# Staphylococcus aureus aroK Shikimate kinase

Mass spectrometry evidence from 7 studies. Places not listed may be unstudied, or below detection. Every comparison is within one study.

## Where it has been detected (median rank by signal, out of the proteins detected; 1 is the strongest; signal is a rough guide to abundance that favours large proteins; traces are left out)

cultured cells; #1200 of 1900 (1 study)

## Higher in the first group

Staphylococcus aureus USA300 JE2 cultures in BHI broth | cefazolin (16 µg/mL) vs untreated | 1.7-fold (n=3)
Staphylococcus aureus JE2 (MRSA) cultures grown on agar | growth on bovine serum vs growth on BHI | 1.7-fold (n=5)
Staphylococcus aureus JE2 (MRSA) cultures grown on agar | growth in milk vs growth on BHI | 1.8-fold (n=5)

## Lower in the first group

S. aureus Newman cultured in TSB | crizotinib (0.5x MIC, 2 h) vs untreated | 2.1-fold (n=3)
ciprofloxacin-resistant Staphylococcus aureus (strain NCTC 8325 background) vs ciprofloxacin-sensitive Staphylococcus aureus (strain NCTC 8325 background) | ciprofloxacin-resistant vs ciprofloxacin-sensitive strain, both in TSB medium | 1.7-fold (n=3)
Staphylococcus aureus USA300 JE2 strains grown in Mueller-Hinton broth | monensin-resistant mutant 2 vs susceptible parent strain | 1.3-fold (n=2)
Staphylococcus aureus USA300 JE2 strains grown in Mueller-Hinton broth | monensin-resistant mutant 4 vs susceptible parent strain | 1.5-fold (n=2)
Staphylococcus aureus USA300 Lac (JE2) cells | 6 µM L15 (5 h) vs DMSO | 1.8-fold (n=4)